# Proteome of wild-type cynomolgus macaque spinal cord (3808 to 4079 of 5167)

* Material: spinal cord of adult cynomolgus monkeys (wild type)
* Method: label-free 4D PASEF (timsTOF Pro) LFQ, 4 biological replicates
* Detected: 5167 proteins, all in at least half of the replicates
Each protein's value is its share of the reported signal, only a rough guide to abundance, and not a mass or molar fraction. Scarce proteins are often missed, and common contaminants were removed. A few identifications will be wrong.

rank	symbol	name	share (ppm)	seen_in
3808	EGM_19444	Peptidase M60 domain-containing protein	3.9	4/4
3809	EGM_06229	6-pyruvoyl tetrahydrobiopterin synthase	3.9	4/4
3810	HERC1	HECT and RLD domain containing E3 ubiquitin protein ligase family member 1	3.9	4/4
3811	SPRYD7	SPRY domain containing 7	3.9	4/4
3812	BICD1	BICD cargo adaptor 1	3.9	3/4
3813	FUCA1	Tissue alpha-L-fucosidase	3.9	4/4
3814	SUN1	Sad1 and UNC84 domain containing 1	3.9	4/4
3815	EGM_08184	39S ribosomal protein L38, mitochondrial	3.9	4/4
3816	TRAPPC1	Trafficking protein particle complex subunit	3.9	4/4
3817	SELENOF	Selenoprotein F	3.9	4/4
3818	CPOX	coproporphyrinogen oxidase	3.9	4/4
3819	EGM_11016	Phospholipid scramblase	3.9	4/4
3820	ATP11A	Phospholipid-transporting ATPase	3.9	4/4
3821	CORO2A	Coronin	3.9	4/4
3822	EGM_15488	RBR-type E3 ubiquitin transferase	3.8	4/4
3823	EGM_12085	Transcription factor 25	3.8	4/4
3824	Q2PFM3	Amyloid beta precursor protein binding family B member 1	3.8	4/4
3825	PARP3	Poly [ADP-ribose] polymerase	3.8	4/4
3826	GSDME	Gasdermin E	3.8	4/4
3827	ZC3HAV1	Zinc finger CCCH-type containing, antiviral 1	3.8	4/4
3828	PSMG3	Proteasome assembly chaperone 3	3.8	4/4
3829	CIAO1	Probable cytosolic iron-sulfur protein assembly protein CIAO1	3.8	3/4
3830	A0A8J8YQD5	Brain cDNA, clone: QnpA-15417, similar to human splicing factor, arginine/serine-rich 7, 35kDa (SFRS7),mRNA, RefSeq: NM_006276.36	3.8	4/4
3831	EGM_09894	PNMA family member 8B	3.8	4/4
3832	ARHGEF9	Cdc42 guanine nucleotide exchange factor 9	3.8	3/4
3833	G7PX40	Replication protein A 14 kDa subunit	3.8	4/4
3834	EGM_16036	Serine beta-lactamase-like protein LACTB, mitochondrial	3.8	4/4
3835	EGM_03768	Aldehyde dehydrogenase domain-containing protein	3.8	2/4
3836	SVOP	SV2 related protein	3.8	4/4
3837	DCAF7	DDB1 and CUL4 associated factor 7	3.8	4/4
3838	EGM_10664	Ubiquitin-activating enzyme E1 C-terminal domain-containing protein	3.8	4/4
3839	GFRA2	GDNF family receptor alpha-2	3.8	4/4
3840	A0A2K5W6V8	Macaca fascicularis brain cDNA clone: QflA-20750, similar to human RALBP1 associated Eps domain containing 2 (REPS2), mRNA, RefSeq: NM_004726.1	3.8	4/4
3841	EGM_03010	Cyclin-dependent kinase inhibitor domain-containing protein	3.8	4/4
3842	C2CD5	C2 calcium dependent domain containing 5	3.8	4/4
3843	DGLUCY	D-glutamate cyclase	3.7	4/4
3844	THUMPD1	THUMP domain containing 1	3.7	4/4
3845	EGM_17426	28S ribosomal protein S28, mitochondrial	3.7	3/4
3846	DNAJC19	DnaJ heat shock protein family (Hsp40) member C19	3.7	4/4
3847	FBXO41	F-box protein 41	3.7	4/4
3848	FBXW11	F-box and WD repeat domain containing 11	3.7	4/4
3849	MIOS	Meiosis regulator for oocyte development	3.7	3/4
3850	DDX42	RNA helicase	3.7	4/4
3851	ACTN2	Actinin alpha 2	3.7	4/4
3852	GIT2	GIT ArfGAP 2	3.7	4/4
3853	BCKDHB	Branched chain keto acid dehydrogenase E1 subunit beta	3.7	4/4
3854	EGM_03239	Letm1 RBD domain-containing protein	3.7	4/4
3855	ASTN1	Astrotactin 1	3.7	3/4
3856	EGM_16968	Serine/threonine-protein phosphatase 2A 56 kDa regulatory subunit	3.7	4/4
3857	EGM_13505	Man1/Src1 C-terminal domain-containing protein	3.7	4/4
3858	TCEA1	Transcription elongation factor	3.7	4/4
3859	A0A2K5W1Q2	ubiquitinyl hydrolase 1	3.7	4/4
3860	CNOT9	CCR4-NOT transcription complex subunit 9	3.7	4/4
3861	EGM_05389	39S ribosomal protein L11, mitochondrial	3.7	4/4
3862	EGM_00882	diphthine methyl ester synthase	3.7	4/4
3863	LPCAT4	Lysophosphatidylcholine acyltransferase 4	3.7	4/4
3864	PALLD	Palladin, cytoskeletal associated protein	3.7	4/4
3865	HSD17B6	Hydroxysteroid 17-beta dehydrogenase 6	3.7	4/4
3866	EGM_02342	U2 small nuclear ribonucleoprotein B	3.7	4/4
3867	PDE2A	Phosphodiesterase	3.6	4/4
3868	BABAM1	BRISC and BRCA1 A complex member 1	3.6	4/4
3869	GABBR1	Gamma-aminobutyric acid type B receptor subunit 1	3.6	4/4
3870	EGM_05014	START domain-containing protein	3.6	4/4
3871	ARHGAP45	Rho GTPase activating protein 45	3.6	4/4
3872	CD99L2	CD99 molecule like 2	3.6	4/4
3873	G7P922	ADP-dependent glucokinase	3.6	2/4
3874	GAK	Cyclin G associated kinase	3.6	4/4
3875	ELAVL2	ELAV-like protein	3.6	3/4
3876	EGM_03383	MIR-interacting saposin-like protein	3.6	4/4
3877	AP3B1	AP-3 complex subunit beta	3.6	4/4
3878	KIAA1217	KIAA1217	3.6	4/4
3879	EGM_14325	BTB/POZ domain-containing protein KCTD8	3.6	4/4
3880	HDDC3	HD domain containing 3	3.6	4/4
3881	G7PKB1	Eukaryotic translation initiation factor 4E type 2	3.6	3/4
3882	EGM_14535	Placenta-specific ATP-binding cassette transporter	3.6	4/4
3883	TMED8	Transmembrane p24 trafficking protein family member 8	3.6	4/4
3884	CPEB3	Cytoplasmic polyadenylation element binding protein 3	3.6	3/4
3885	ADAMTS4	ADAM metallopeptidase with thrombospondin type 1 motif 4	3.6	4/4
3886	STK32C	Serine/threonine kinase 32C	3.6	4/4
3887	HECW2	HECT-type E3 ubiquitin transferase	3.5	4/4
3888	EGM_16610	FAD dependent oxidoreductase domain-containing protein	3.5	4/4
3889	PPP1R9A	Protein phosphatase 1 regulatory subunit 9A	3.5	4/4
3890	HCN1	Hyperpolarization activated cyclic nucleotide gated potassium channel 1	3.5	4/4
3891	EARS2	Nondiscriminating glutamyl-tRNA synthetase EARS2, mitochondrial	3.5	4/4
3892	IFIT1	Antiviral innate immune response effector IFIT1	3.5	4/4
3893	ANP32E	Acidic leucine-rich nuclear phosphoprotein 32 family member	3.5	4/4
3894	EGM_03804	Hemimethylated DNA-binding domain-containing protein	3.5	4/4
3895	PPP1R1C	Protein phosphatase 1 regulatory inhibitor subunit 1C	3.5	4/4
3896	ARSA	Arylsulfatase A	3.5	4/4
3897	EGM_19526	Gamma-glutamyltranspeptidase 1	3.5	3/4
3898	BIN3	Bridging integrator 3	3.5	4/4
3899	POLDIP2	DNA polymerase delta interacting protein 2	3.5	4/4
3900	EGM_15366	Zinc-hook domain-containing protein	3.5	4/4
3901	SMU1	WD40 repeat-containing protein SMU1	3.5	4/4
3902	APOBEC2	Apolipoprotein B mRNA editing enzyme catalytic subunit 2	3.5	2/4
3903	EGM_15057	Superkiller viralicidic activity 2-like 2	3.5	4/4
3904	AASS	Aminoadipate-semialdehyde synthase	3.5	4/4
3905	EGM_09738	Periaxin	3.5	4/4
3906	A0A2K5TVM2	PH domain-containing protein	3.5	4/4
3907	DAD1	Dolichyl-diphosphooligosaccharide--protein glycosyltransferase subunit DAD1	3.5	2/4
3908	TAOK3	TAO kinase 3	3.5	4/4
3909	ACAD11	Acyl-CoA dehydrogenase family member 11	3.5	4/4
3910	EGM_07974	Protein MPP3	3.5	4/4
3911	A0A2K5VIQ7	Macaca fascicularis brain cDNA clone: QtrA-17351, similar to human BCL2-associated athanogene 2 (BAG2), mRNA, RefSeq: NM_004282.2	3.5	4/4
3912	GPR180	G protein-coupled receptor 180	3.5	4/4
3913	PLXNA2	Plexin A2	3.5	4/4
3914	ACP2	Lysosomal acid phosphatase	3.5	4/4
3915	SH2B1	SH2B adaptor protein 1	3.4	3/4
3916	PDE4D	Phosphodiesterase	3.4	4/4
3917	SLC4A8	Anion exchange protein	3.4	4/4
3918	CHN1	Chimaerin	3.4	4/4
3919	RABGAP1L	RAB GTPase activating protein 1 like	3.4	4/4
3920	EGM_15927	FERM domain-containing protein 5	3.4	3/4
3921	ECHDC2	Enoyl-CoA hydratase domain containing 2	3.4	4/4
3922	SCFD2	Sec1 family domain containing 2	3.4	4/4
3923	FBLN2	Fibulin 2	3.4	3/4
3924	MRPS10	Small ribosomal subunit protein uS10m	3.4	4/4
3925	PALS1	Protein PALS1	3.4	3/4
3926	NAPEPLD	N-acyl-phosphatidylethanolamine-hydrolyzing phospholipase D	3.4	4/4
3927	EGM_13447	EF-hand domain-containing protein	3.4	4/4
3928	ALG2	Alpha-1,3/1,6-mannosyltransferase ALG2	3.4	4/4
3929	EGM_09900	Striatin N-terminal domain-containing protein	3.4	4/4
3930	REXO2	Macaca fascicularis brain cDNA clone: QflA-18631, similar to human small nuclease (DKFZP566E144), mRNA, RefSeq: NM_015523.1	3.4	4/4
3931	DSTYK	Dual serine/threonine and tyrosine protein kinase	3.4	4/4
3932	WWOX	WW domain-containing oxidoreductase	3.4	4/4
3933	HECTD1	E3 ubiquitin-protein ligase	3.4	4/4
3934	ADCY2	Adenylate cyclase type 2	3.4	4/4
3935	RETSAT	All-trans-retinol 13,14-reductase	3.4	4/4
3936	SF3A2	Splicing factor 3a subunit 2	3.4	4/4
3937	SMARCD1	SWI/SNF related, matrix associated, actin dependent regulator of chromatin, subfamily d, member 1	3.4	3/4
3938	PZP	PZP alpha-2-macroglobulin like	3.4	4/4
3939	SIGLEC1	Sialic acid binding Ig like lectin 1	3.3	3/4
3940	MRPL19	Large ribosomal subunit protein bL19m	3.3	4/4
3941	EGM_17947	Zinc finger protein KOX15	3.3	4/4
3942	HEATR5B	HEAT repeat containing 5B	3.3	4/4
3943	SPAST	Spastin	3.3	4/4
3944	NRDC	Nardilysin convertase	3.3	3/4
3945	FKBP1B	peptidylprolyl isomerase	3.3	4/4
3946	RANBP3	Ran-binding protein 3	3.3	4/4
3947	ECE1	Endothelin converting enzyme 1	3.3	4/4
3948	GOLGA4	Golgin A4	3.3	3/4
3949	EGM_15484	Cadherin domain-containing protein	3.3	4/4
3950	G7PBX0	Clavesin-1	3.3	3/4
3951	A0A7N9D5G1	Ig-like domain-containing protein	3.3	3/4
3952	EGM_13089	AIG1-type G domain-containing protein	3.3	4/4
3953	HSPA13	Heat shock 70 kDa protein 13	3.3	4/4
3954	MAGOH	Mago homolog, exon junction complex subunit	3.3	4/4
3955	KIF3C	Kinesin-like protein	3.3	4/4
3956	EGM_20098	Protein FMC1 homolog	3.3	3/4
3957	NUP214	Nucleoporin 214	3.3	4/4
3958	ANKIB1	RBR-type E3 ubiquitin transferase	3.2	3/4
3959	EGM_12404	DUF3456 domain-containing protein	3.2	4/4
3960	TAX1BP1	Tax1 binding protein 1	3.2	4/4
3961	SCN2B	Sodium voltage-gated channel beta subunit 2	3.2	4/4
3962	VPS41	Vacuolar protein sorting-associated protein 41 homolog	3.2	4/4
3963	SCN1B	Sodium voltage-gated channel beta subunit 1	3.2	4/4
3964	BCAR1	BCAR1 scaffold protein, Cas family member	3.2	4/4
3965	A0A2K5VU78	Macaca fascicularis brain cDNA clone: QorA-11309, similar to human splicing factor, arginine/serine-rich 2 (SFRS2), mRNA, RefSeq: NM_003016.1	3.2	3/4
3966	SOX8	SRY-box transcription factor 8	3.2	4/4
3967	RASSF2	Ras association domain family member 2	3.2	3/4
3968	A0A2K5TUE0	Short coiled-coil protein	3.2	3/4
3969	SOAT1	Sterol O-acyltransferase 1	3.2	3/4
3970	EGM_09470	Arginine/serine-rich-splicing factor 14	3.2	3/4
3971	EGM_06796	Tomoregulin-1	3.2	4/4
3972	GRIA4	Glutamate receptor	3.2	4/4
3973	TNNC1	Troponin C1, slow skeletal and cardiac type	3.2	4/4
3974	PPP6R1	Protein phosphatase 6 regulatory subunit 1	3.2	4/4
3975	EGM_14174	Afadin	3.2	3/4
3976	A0A2K5VBX5	Leucine-rich repeat flightless-interacting protein 1	3.2	3/4
3977	STARD5	START domain-containing protein 5	3.2	4/4
3978	FAM171B	Family with sequence similarity 171 member B	3.2	4/4
3979	RUFY2	RUN and FYVE domain containing 2	3.2	4/4
3980	SLC6A17	Transporter	3.2	4/4
3981	G7P789	DH domain-containing protein	3.2	4/4
3982	ADGRL2	Adhesion G protein-coupled receptor L2	3.2	4/4
3983	NRP2	Neuropilin	3.2	4/4
3984	TIAM2	TIAM Rac1 associated GEF 2	3.2	4/4
3985	A0A7N9CLM4	RRM domain-containing protein	3.2	4/4
3986	RGS7BP	Regulator of G protein signaling 7 binding protein	3.1	4/4
3987	CPNE5	Copine 5	3.1	4/4
3988	EGM_15882	RNA polymerase II-associated protein 1	3.1	4/4
3989	VMP1	Vacuole membrane protein 1	3.1	3/4
3990	EGM_04065	Mitogen-activated protein kinase kinase kinase 20	3.1	3/4
3991	GRIA3	Glutamate receptor 3	3.1	4/4
3992	EGM_15509	Transcription elongation regulator 1	3.1	3/4
3993	SLC12A9	Solute carrier family 12 member 9	3.1	4/4
3994	EGM_19158	Cohesin subunit SA	3.1	4/4
3995	A0A2K5W914	Ras association (RalGDS/AF-6) and pleckstrin homology domains 1	3.1	4/4
3996	FRY	FRY microtubule binding protein	3.1	4/4
3997	RASGRF1	Ras protein specific guanine nucleotide releasing factor 1	3.1	4/4
3998	AMBP	Protein AMBP	3.1	4/4
3999	CLEC3B	C-type lectin domain family 3 member B	3.1	3/4
4000	NFIA	Nuclear factor 1	3.1	4/4
4001	ANKRD50	Ankyrin repeat domain containing 50	3.1	4/4
4002	MIPEP	Mitochondrial intermediate peptidase	3.1	3/4
4003	SNTB2	Syntrophin beta 2	3.1	4/4
4004	DENND10	DENN domain containing 10	3.1	4/4
4005	RBFOX2	RNA binding fox-1 homolog 2	3.1	3/4
4006	EGM_06668	Ribosome-recycling factor, mitochondrial	3	3/4
4007	SLC13A3	Solute carrier family 13 member 3	3	4/4
4008	TEX2	Testis expressed 2	3	4/4
4009	EGM_10581	VWFA domain-containing protein	3	4/4
4010	GPAA1	Glycosylphosphatidylinositol anchor attachment 1	3	4/4
4011	AVL9	AVL9 cell migration associated	3	4/4
4012	NPC1	NPC intracellular cholesterol transporter 1	3	4/4
4013	PHKA2	Phosphorylase b kinase regulatory subunit	3	4/4
4014	SPON1	Spondin-1	3	4/4
4015	TGOLN2	Trans-golgi network protein 2	3	4/4
4016	SYT7	Synaptotagmin 7	3	4/4
4017	EGM_19020	G-protein coupled receptor-associated sorting protein 2	3	4/4
4018	ACOX3	Acyl-coenzyme A oxidase	3	4/4
4019	G7PMD9	BMP-2-inducible protein kinase C-terminal domain-containing protein	3	2/4
4020	MTMR12	Myotubularin related protein 12	3	4/4
4021	A0A2K5WUA0	Macaca fascicularis brain cDNA clone: QtrA-16691, similar to human ubiquitin specific protease 39 (USP39), mRNA, RefSeq: NM_006590.1	3	4/4
4022	Mafa-DPA	MHC class II protein	3	3/4
4023	EGM_20007	PH, SEC7 and coiled-coil domain-containing protein 3	3	4/4
4024	EGM_17019	LIM zinc-binding domain-containing protein	3	4/4
4025	MRPS22	Mitochondrial ribosomal protein S22	3	4/4
4026	PRKAA2	5-AMP-activated protein kinase catalytic subunit alpha-2	3	4/4
4027	A0A7N9DE47	Large ribosomal subunit protein uL10m	3	2/4
4028	EGM_03316	Heterochromatin protein 1-like protein alpha	3	4/4
4029	EGM_09246	Ferredoxin-1-like protein	3	4/4
4030	SAMD4B	Sterile alpha motif domain containing 4B	3	4/4
4031	SLC4A3	Anion exchange protein	3	3/4
4032	EGM_05449	Zinc finger protein-like 1	3	4/4
4033	ZNF326	Zinc finger protein 326	3	4/4
4034	A0A7N9CB08	Macaca fascicularis brain cDNA clone: QflA-23085, similar to human cisplatin resistance-associated overexpressed protein(LUC7A), mRNA, RefSeq: NM_016424.2	3	4/4
4035	MRPL44	Large ribosomal subunit protein mL44	2.9	4/4
4036	SUPV3L1	ATP-dependent RNA helicase SUPV3L1, mitochondrial	2.9	4/4
4037	EGM_00327	C1q domain-containing protein	2.9	4/4
4038	NUDCD1	NudC domain-containing protein 1	2.9	3/4
4039	C2	Complement C2	2.9	3/4
4040	IPO4	Importin 4	2.9	4/4
4041	TAPBP	TAP binding protein	2.9	4/4
4042	RAB27B	small monomeric GTPase	2.9	3/4
4043	TARS2	threonine--tRNA ligase	2.9	4/4
4044	CNPY3	Canopy FGF signaling regulator 3	2.9	4/4
4045	NLGN4Y	Neuroligin 4 Y-linked	2.9	4/4
4046	EGM_00829	LRRC8 pannexin-like TM region domain-containing protein	2.9	4/4
4047	HECTD3	HECT domain E3 ubiquitin protein ligase 3	2.9	4/4
4048	CKMT2	creatine kinase	2.9	3/4
4049	EGM_12546	oxoglutarate dehydrogenase (succinyl-transferring)	2.9	3/4
4050	ANO3	Anoctamin	2.9	3/4
4051	CSPG5	Chondroitin sulfate proteoglycan 5	2.9	4/4
4052	MTA3	Metastasis associated 1 family member 3	2.9	4/4
4053	EGM_12538	Transforming growth factor beta regulator 4	2.9	4/4
4054	ANKS1A	Ankyrin repeat and sterile alpha motif domain containing 1A	2.9	4/4
4055	BTF3L4	Transcription factor BTF3	2.9	3/4
4056	SMYD3	SET and MYND domain containing 3	2.9	4/4
4057	GBA1	Glucosylceramidase	2.9	3/4
4058	RBM17	Splicing factor 45	2.9	3/4
4059	EGM_15449	PH and SEC7 domain-containing protein 2	2.9	4/4
4060	AARS	Alanine--tRNA ligase	2.9	4/4
4061	MAEA	E3 ubiquitin-protein transferase MAEA	2.8	4/4
4062	EGM_02821	Mannosyltransferase	2.8	3/4
4063	SLC25A23	Solute carrier family 25 member 23	2.8	4/4
4064	GLMN	Glomulin, FKBP associated protein	2.8	3/4
4065	EGM_06548	Sarcosine dehydrogenase, mitochondrial	2.8	4/4
4066	HEPH	Hephaestin	2.8	4/4
4067	EGM_19394	Adenomatous polyposis protein	2.8	4/4
4068	SMARCA5	SWI/SNF related, matrix associated, actin dependent regulator of chromatin, subfamily a, member 5	2.8	3/4
4069	EGM_02134	RNA-binding motif protein 12	2.8	4/4
4070	WWP1	HECT-type E3 ubiquitin transferase	2.8	4/4
4071	EGM_08277	Mapk-regulated corepressor-interacting protein 1	2.8	4/4
4072	EGM_20437	Guanine nucleotide exchange factor MSS4	2.8	3/4
4073	EIF2B4	Eukaryotic translation initiation factor 2B subunit delta	2.8	4/4
4074	CLCN3	Chloride channel protein	2.8	3/4
4075	SLC4A10	Anion exchange protein	2.8	4/4
4076	EGM_20448	LMBR1 domain-containing protein 2	2.8	3/4
4077	ABCF3	ATP binding cassette subfamily F member 3	2.8	3/4
4078	MIA3	MIA SH3 domain ER export factor 3	2.8	4/4
4079	TRIM16	Tripartite motif containing 16	2.8	4/4